**Proteins of the aortic arch in chow-fed male Ldlr-deficient mice (rows 1–276 of 1936)**

The aortic arch was collected from adult male mice lacking the LDL receptor and kept on normal chow. Ldlr-deficient mice develop atherosclerosis and vascular calcification mainly when fed a high-fat, high-cholesterol diet, so these chow-fed animals serve as the baseline. Proteins were identified and quantified from whole tissue by label-free mass spectrometry.

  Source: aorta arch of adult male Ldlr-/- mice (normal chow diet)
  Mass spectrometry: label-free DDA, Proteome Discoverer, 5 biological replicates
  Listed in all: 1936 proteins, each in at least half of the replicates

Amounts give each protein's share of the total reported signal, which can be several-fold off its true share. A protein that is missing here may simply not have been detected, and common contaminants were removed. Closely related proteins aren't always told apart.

Acta2 (Actin, aortic smooth muscle): 17%; Vim (Vimentin): 8.9%; Hbb-bs (Beta-globin): 5.5%; Flna (Filamin, alpha): 5.2%; Hba-a1 (Alpha globin 1): 4.2%; Cltc (Clathrin heavy chain): 3%; Tagln (Transgelin): 2.6%; Tpm1 (Tropomyosin alpha-1 chain): 2.3%; Actb (Actin, cytoplasmic 1): 1.8%; Alb (Albumin): 1.7%; Tagln2 (Transgelin-2): 1.5%; Vcl (Vinculin): 1.4%; Tpm2 (Tropomyosin beta chain): 1.4%; Myh11 (Myosin-11): 1.1%; Hist1h2bp (Histone H2B type 1-P): 0.88%; Ahnak (AHNAK nucleoprotein (desmoyokin)): 0.84%; Tln1 (Talin-1): 0.72%; Dstn (Destrin): 0.71%; Cnn1 (Calponin-1): 0.7%; Actn1 (Alpha-actinin cytoskeletal isoform): 0.68%; Prep (Prolyl endopeptidase): 0.54%; Lmna (Prelamin-A/C): 0.51%; Anxa6 (Annexin): 0.5%; Tuba1c (Tubulin alpha-1C chain): 0.49%.
Gapdh (Glyceraldehyde-3-phosphate dehydrogenase): 0.45%; Ppia (Peptidyl-prolyl cis-trans isomerase A): 0.43%; Gstm1 (Glutathione S-transferase Mu 1): 0.42%; Hspa8 (Heat shock cognate 71 kDa protein): 0.42%; Csrp1 (Cysteine and glycine-rich protein 1): 0.4%; Plin2 (Perilipin-2): 0.39%; Pkm (Pyruvate kinase PKM): 0.37%; Aco2 (Aconitate hydratase, mitochondrial): 0.36%; Myl6 (Myosin light polypeptide 6): 0.35%; Tubb4b (Tubulin beta-4B chain): 0.34%; Mylk (Myosin light chain kinase, smooth muscle): 0.31%; Cald1 (Caldesmon 1): 0.31%; Atp5f1b (ATP synthase F(1) complex catalytic subunit beta, mitochondrial): 0.3%; Fhl1 (Four and a half LIM domains protein 1): 0.3%; Anxa5 (Annexin A5): 0.3%; Ywhae (14-3-3 protein epsilon): 0.29%; Col6a3 (Collagen, type VI, alpha 3): 0.28%; Myl9 (Myosin regulatory light polypeptide 9): 0.28%; Hsp90ab1 (Heat shock protein HSP 90-beta): 0.28%; Cavin1 (Caveolae-associated protein 1): 0.27%; Msn (Moesin): 0.27%; Hspg2 (Basement membrane-specific heparan sulfate proteoglycan core protein): 0.26%; Ywhaz (14-3-3 protein zeta/delta): 0.25%; Fbln5 (Fibulin-5): 0.23%.
Col18a1 (Collagen alpha-1(XVIII) chain): 0.23%; Eno1 (Alpha-enolase): 0.23%; Lum (Lumican): 0.23%; Csrp2 (Cysteine and glycine-rich protein 2): 0.23%; H4c1 (Histone H4): 0.23%; Atp5f1a (ATP synthase F(1) complex subunit alpha, mitochondrial): 0.21%; Smtn (Smoothelin): 0.21%; Pfn1 (Profilin-1): 0.21%; Tf (Serotransferrin): 0.21%; Mb (Myoglobin): 0.2%; Eef1a1 (Elongation factor 1-alpha 1): 0.2%; Hspb1 (Heat shock protein beta-1): 0.2%; Mdh2 (Malate dehydrogenase, mitochondrial): 0.2%; Bgn (Biglycan): 0.19%; Prdx1 (Peroxiredoxin-1): 0.19%; Fabp4 (Fatty acid-binding protein, adipocyte): 0.19%; Prelp (Prolargin): 0.18%; Anxa2 (Annexin A2): 0.18%; Hspa5 (Endoplasmic reticulum chaperone BiP): 0.18%; Lpp (Lipoma-preferred partner homolog): 0.18%; Aldoa (Fructose-bisphosphate aldolase): 0.18%; H1-3 (Histone H1.3): 0.18%; S100a6 (Protein S100-A6): 0.18%; Serpina1a (Alpha-1-antitrypsin 1-1): 0.18%.
Mfge8 (Lactadherin): 0.17%; Tpi1 (Triosephosphate isomerase): 0.17%; Slmap (Sarcolemmal membrane-associated protein): 0.17%; Pgm5 (Phosphoglucomutase-like protein 5): 0.16%; Fblim1 (Filamin-binding LIM protein 1): 0.16%; Cav1 (Caveolin-1): 0.16%; Tns1 (Tensin-1): 0.16%; Anxa1 (Annexin A1): 0.15%; Ehd2 (EH domain-containing protein 2): 0.15%; Mdh1 (Malate dehydrogenase, cytoplasmic): 0.15%; Pdia3 (Protein disulfide-isomerase A3): 0.15%; Hsp90b1 (Endoplasmin): 0.15%; Ptgis (Prostacyclin synthase): 0.15%; Cap1 (Adenylyl cyclase-associated protein 1): 0.15%; Flnc (Filamin-C): 0.14%; Fabp3 (Fatty acid-binding protein, heart): 0.14%; Aldh2 (Aldehyde dehydrogenase, mitochondrial): 0.14%; Postn (Periostin): 0.14%; Apoa1 (Apolipoprotein A-I): 0.13%; Serpina3k (Serine protease inhibitor A3K): 0.13%; Tkt (Transketolase): 0.13%; Hspd1 (60 kDa heat shock protein, mitochondrial): 0.13%; Wdr1 (WD repeat-containing protein 1): 0.12%; Ldha (L-lactate dehydrogenase): 0.12%.
Ckb (Creatine kinase B-type): 0.12%; Gpi (Glucose-6-phosphate isomerase): 0.12%; Dpysl3 (Dihydropyrimidinase-related protein 3): 0.12%; P4hb (Protein disulfide-isomerase): 0.12%; Dpysl2 (Dihydropyrimidinase-related protein 2): 0.12%; Hadha (Trifunctional enzyme subunit alpha, mitochondrial): 0.12%; Etfb (Electron transfer flavoprotein subunit beta): 0.11%; Eef2 (Elongation factor 2): 0.11%; Lgals1 (Galectin-1): 0.11%; Cnn3 (Calponin-3): 0.1%; Acaa2 (3-ketoacyl-CoA thiolase, mitochondrial): 0.1%; Idh2 (Isocitrate dehydrogenase [NADP], mitochondrial): 0.1%; Sptan1 (Spectrin alpha chain, non-erythrocytic 1): 0.1%; Lmcd1 (LIM and cysteine-rich domains protein 1): 0.098%; Sod1 (Superoxide dismutase [Cu-Zn]): 0.098%; Pgk1 (Phosphoglycerate kinase 1): 0.097%; Etfa (Electron transfer flavoprotein subunit alpha, mitochondrial): 0.097%; Atp2a2 (Sarcoplasmic/endoplasmic reticulum calcium ATPase 2): 0.096%; Dmd (Dystrophin): 0.096%; Calr (Calreticulin): 0.096%; Kxd1 (60S ribosomal protein L40): 0.095%; Calm2 (Calmodulin-2): 0.095%; Hspa1a (Heat shock 70 kDa protein 1A): 0.094%; Slc25a4 (ADP/ATP translocase 1): 0.093%.
Ca3 (Carbonic anhydrase 3): 0.092%; Aoc3 (Amine oxidase [copper-containing] 3): 0.092%; Vcp (Transitional endoplasmic reticulum ATPase): 0.091%; H2ac11 (Histone H2A type 1-G): 0.091%; Cyb5r3 (NADH-cytochrome b5 reductase 3): 0.091%; Actn4 (Alpha-actinin-4): 0.089%; Ogdh (2-oxoglutarate dehydrogenase complex component E1): 0.089%; Pls3 (Plastin-3): 0.088%; Col15a1 (Collagen alpha-1(XV) chain): 0.088%; Pzp (Pregnancy zone protein): 0.088%; H2az1 (Histone H2A.Z): 0.088%; Fn1 (Fibronectin): 0.087%; Gsn (Gelsolin): 0.084%; Cs (Citrate synthase, mitochondrial): 0.083%; Txn (Thioredoxin): 0.081%; Zyx (Zyxin): 0.081%; Pdlim1 (PDZ and LIM domain protein 1): 0.081%; Glud1 (Glutamate dehydrogenase 1, mitochondrial): 0.079%; Itgb1 (Integrin beta-1): 0.078%; Apoe (Apolipoprotein E): 0.077%; Ywhah (14-3-3 protein eta): 0.077%; Plec (Plectin): 0.076%; Sptbn1 (Spectrin beta chain, non-erythrocytic 1): 0.076%; Ywhab (14-3-3 protein beta/alpha): 0.075%.
Hadhb (Trifunctional enzyme subunit beta, mitochondrial): 0.075%; Gm20390 (Nucleoside diphosphate kinase): 0.073%; Acadl (Long-chain specific acyl-CoA dehydrogenase, mitochondrial): 0.073%; Fasn (Fatty acid synthase): 0.072%; Arhgdia (Rho GDP-dissociation inhibitor 1): 0.072%; Col6a1 (Collagen alpha-1(VI) chain): 0.072%; Dync1h1 (Cytoplasmic dynein 1 heavy chain 1): 0.071%; Acat1 (Acetyl-CoA acetyltransferase, mitochondrial): 0.071%; Hsp90aa1 (Heat shock protein HSP 90-alpha): 0.07%; Prdx2 (Peroxiredoxin-2): 0.07%; Ilk (Scaffold protein ILK): 0.07%; Gdi2 (Rab GDP dissociation inhibitor beta): 0.07%; Pde3a (cGMP-inhibited 3',5'-cyclic phosphodiesterase 3A): 0.069%; Ywhaq (14-3-3 protein theta): 0.068%; Gstm2 (Glutathione S-transferase Mu 2): 0.068%; Ckm (Creatine kinase M-type): 0.067%; Ldhb (L-lactate dehydrogenase B chain): 0.065%; Acadvl (Very long-chain specific acyl-CoA dehydrogenase, mitochondrial): 0.065%; Fermt2 (Fermitin family homolog 2): 0.065%; Cfl1 (Cofilin-1): 0.064%; Acsl1 (Long-chain-fatty-acid--CoA ligase 1): 0.063%; Mug1 (Murinoglobulin-1): 0.063%; Fmo2 (Dimethylaniline monooxygenase [N-oxide-forming] 2): 0.062%; Ppp1r12a (Protein phosphatase 1 regulatory subunit 12A): 0.062%.
Uqcrc1 (Cytochrome b-c1 complex subunit 1, mitochondrial): 0.062%; Anxa3 (Annexin A3): 0.062%; Oxct1 (Succinyl-CoA:3-ketoacid coenzyme A transferase 1, mitochondrial): 0.061%; Ace (Angiotensin-converting enzyme): 0.061%; Bcam (Basal cell adhesion molecule): 0.06%; Cbr2 (Carbonyl reductase [NADPH] 2): 0.06%; Akr1b1 (Aldo-keto reductase family 1 member B1): 0.06%; Col6a2 (Collagen alpha-2(VI) chain): 0.059%; Rbp1 (Retinol-binding protein 1): 0.059%; Rsu1 (Ras suppressor protein 1): 0.059%; Hnrnpk (Heterogeneous nuclear ribonucleoprotein K): 0.058%; Mfap4 (Microfibril-associated glycoprotein 4): 0.057%; Aebp1 (Adipocyte enhancer-binding protein 1): 0.057%; Cspg4 (Chondroitin sulfate proteoglycan 4): 0.056%; Ak1 (Adenylate kinase isoenzyme 1): 0.056%; Dcn (Decorin): 0.055%; Utrn (Utrophin): 0.055%; Gnb2 (Guanine nucleotide-binding protein G(I)/G(S)/G(T) subunit beta-2): 0.054%; Flnb (Filamin-B): 0.054%; Uba1 (Ubiquitin-like modifier-activating enzyme 1): 0.054%; Hspa9 (Stress-70 protein, mitochondrial): 0.054%; Idh3a (Isocitrate dehydrogenase): 0.054%; S100a11 (Protein S100-A11): 0.053%; Tubb2a (Tubulin beta-2A chain): 0.053%.
Pebp1 (Phosphatidylethanolamine-binding protein 1): 0.053%; Vdac1 (Non-selective voltage-gated ion channel VDAC1): 0.052%; Iqgap1 (Ras GTPase-activating-like protein IQGAP1): 0.052%; Cavin3 (Caveolae-associated protein 3): 0.052%; C3 (Complement C3): 0.051%; Rras (Ras-related protein R-Ras): 0.051%; Ist1 (IST1 homolog): 0.051%; Hnrnpa2b1 (Heterogeneous nuclear ribonucleoproteins A2/B1): 0.05%; Coro1c (Coronin-1C): 0.05%; Serpina1d (Alpha-1-antitrypsin 1-4): 0.05%; Mtco2 (Cytochrome c oxidase subunit 2): 0.05%; Tubb5 (Tubulin beta-5 chain): 0.05%; Ogn (Mimecan): 0.049%; Cdh13 (Cadherin-13): 0.049%; Tnxb (Tenascin XB): 0.049%; Pdlim7 (PDZ and LIM domain protein 7): 0.049%; Myo1c (Unconventional myosin-Ic): 0.047%; Ptms (Parathymosin): 0.047%; Col1a2 (Collagen alpha-2(I) chain): 0.047%; Capn2 (Calpain-2 catalytic subunit): 0.046%; Sucla2 (Succinate--CoA ligase [ADP-forming] subunit beta, mitochondrial): 0.046%; Gpd1 (Glycerol-3-phosphate dehydrogenase [NAD(+)], cytoplasmic): 0.046%; Serpinb6a (Serine (or cysteine) peptidase inhibitor, clade B, member 6a): 0.046%; Park7 (Parkinson disease protein 7 homolog): 0.045%.
Synpo2 (Synaptopodin-2): 0.045%; Map4 (Microtubule-associated protein 4): 0.045%; Actr3 (Actin-related protein 3): 0.045%; Clic4 (Chloride intracellular channel protein 4): 0.044%; Got2 (Aspartate aminotransferase, mitochondrial): 0.044%; Apoa4 (Apolipoprotein A-IV): 0.044%; Ywhag (14-3-3 protein gamma): 0.044%; Rab11b (Ras-related protein Rab-11B): 0.043%; Calu (Calumenin): 0.043%; Niban1 (Protein Niban 1): 0.043%; Lmod1 (Leiomodin-1): 0.042%; Rnh1 (Ribonuclease inhibitor): 0.042%; Prdx5 (Peroxiredoxin-5, mitochondrial): 0.042%; Rab1a (Ras-related protein Rab-1A): 0.042%; App (Amyloid-beta precursor protein): 0.041%; Hspa4 (Heat shock 70 kDa protein 4): 0.041%; Map1b (Microtubule-associated protein 1B): 0.041%; Rap1a (Ras-related protein Rap-1A): 0.04%; Serpinh1 (Serpin H1): 0.04%; Pgam1 (Phosphoglycerate mutase 1): 0.04%; Ahnak2 (AHNAK nucleoprotein 2): 0.04%; Ckap4 (Cytoskeleton-associated protein 4): 0.04%; Cnn2 (Calponin-2): 0.04%; Gpd2 (Glycerol-3-phosphate dehydrogenase, mitochondrial): 0.04%.
Ttr (Transthyretin): 0.04%; Sh3bgrl (Adapter Sh3bgrl): 0.039%; Atp1a1 (Sodium/potassium-transporting ATPase subunit alpha-1): 0.039%; Aldh6a1 (Methylmalonate-semialdehyde/malonate-semialdehyde dehydrogenase [acylating], mitochondrial): 0.039%; Eif5a (Eukaryotic translation initiation factor 5A-1): 0.038%; Arf3 (ADP-ribosylation factor 3): 0.038%; Tgfb1i1 (Transforming growth factor beta-1-induced transcript 1 protein): 0.038%; Lmnb1 (Lamin-B1): 0.038%; Pygm (Glycogen phosphorylase, muscle form): 0.038%; Anpep (Aminopeptidase N): 0.038%; Lrp1 (Prolow-density lipoprotein receptor-related protein 1): 0.038%; Immt (MICOS complex subunit Mic60): 0.038%; Comp (Cartilage oligomeric matrix protein): 0.038%; H1-0 (Histone H1.0): 0.037%; Ca2 (Carbonic anhydrase 2): 0.037%; Acadm (Medium-chain specific acyl-CoA dehydrogenase, mitochondrial): 0.037%; Selenbp1 (Methanethiol oxidase): 0.036%; Eno3 (Beta-enolase): 0.036%; Plin4 (Perilipin-4): 0.036%; H1-4 (Histone H1.4): 0.036%; Gnai2 (Guanine nucleotide-binding protein G(i) subunit alpha-2): 0.036%; Hnrnpab (Heterogeneous nuclear ribonucleoprotein A/B): 0.036%; Apob (Apolipoprotein B-100): 0.035%; Rcn3 (Reticulocalbin-3): 0.035%.
Cfl2 (Cofilin-2): 0.035%; Ppp2r1a (Serine/threonine-protein phosphatase 2A 65 kDa regulatory subunit A alpha isoform): 0.035%; Col1a1 (Collagen alpha-1(I) chain): 0.035%; Gstp1 (Glutathione S-transferase P 1): 0.034%; Reep5 (Receptor expression-enhancing protein): 0.034%; Rpn1 (Dolichyl-diphosphooligosaccharide--protein glycosyltransferase subunit 1): 0.034%; Anxa4 (Annexin A4): 0.034%; Eci1 (Enoyl-CoA delta isomerase 1, mitochondrial): 0.034%; Pdlim3 (PDZ and LIM domain protein 3): 0.034%; Lap3 (Cytosol aminopeptidase): 0.033%; Parva (Alpha-parvin): 0.033%; Uqcrc2 (Cytochrome b-c1 complex subunit 2, mitochondrial): 0.033%.

The most abundant proteins are the contractile and cytoskeletal machinery of vascular smooth muscle: smooth muscle actin, vimentin, filamin A, transgelin, tropomyosins, smooth muscle myosin and calponin. Haemoglobin chains and albumin rank high because the vessel wall holds residual blood. Basement-membrane and elastic-fibre components such as perlecan, fibulin-5 and collagens VI and XVIII are also among the abundant proteins.